# Sod2 – Superoxide dismutase [Mn], mitochondrial in Drosophila melanogaster

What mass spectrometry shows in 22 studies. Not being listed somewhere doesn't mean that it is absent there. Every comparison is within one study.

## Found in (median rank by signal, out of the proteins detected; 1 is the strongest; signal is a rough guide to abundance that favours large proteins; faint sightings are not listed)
* flight muscle; no. 160 of 2200 (1 study)
* head; no. 290 of 4600 (4 studies, 190 to 310)
* testis; no. 320 of 5700 (1 study)
* larva; no. 360 of 5100 (2 studies, 330 to 380)
* whole body; no. 340 of 3100 (3 studies, 140 to 380)
* prepupa; no. 710 of 6900 (1 study)
* S2 cells (Drosophila melanogaster with Cricket paralysis virus); no. 340 of 1400 (1 study)
* S2 cells; no. 360 of 1400 (1 study)
* S2R+ cells; no. 650 of 4200 (1 study)
* female reproductive tract; no. 570 of 1700 (1 study)
* midgut; no. 630 of 1400 (3 studies, 430 to 670)
* male accessory gland; no. 750 of 1500 (1 study)
* embryo; no. 940 of 1600 (1 study)

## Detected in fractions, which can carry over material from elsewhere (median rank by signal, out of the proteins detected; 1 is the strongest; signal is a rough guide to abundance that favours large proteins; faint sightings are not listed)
* L2-4 cells, membranes; no. 220 of 3900 (1 study)
* brain, mitochondria; no. 220 of 2000 (1 study)
* L2-4 cells, soluble nuclear extract; no. 450 of 3800 (1 study)
* L2-4 cells, chromatin; no. 610 of 3400 (1 study)
* L2-4 cells, cytoplasm; no. 720 of 3300 (1 study)
* S2 cells, lipid droplets; no. 800 of 4100 (1 study)

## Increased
* fat body of third instar Drosophila melanogaster larvae; POLγ exonuclease-deficient mtDNA mutator vs tamas wild-type control: 1.6-fold (n=4)
* whole third instar Drosophila melanogaster larvae; heterozygous tim14 mutation vs mtDNA mutator alone: 1.5-fold (n=4)

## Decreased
* dissected guts of adult female Drosophila melanogaster; P. entomophila infection (16 h) vs uninfected: 1.5-fold (n=5)
* indirect flight muscles of adult Drosophila melanogaster; salm knockdown vs wild type: 1.9-fold (n=2)

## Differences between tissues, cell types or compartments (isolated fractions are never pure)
* Drosophila melanogaster; jump muscle vs flight muscle: 3.1-fold lower (n=2)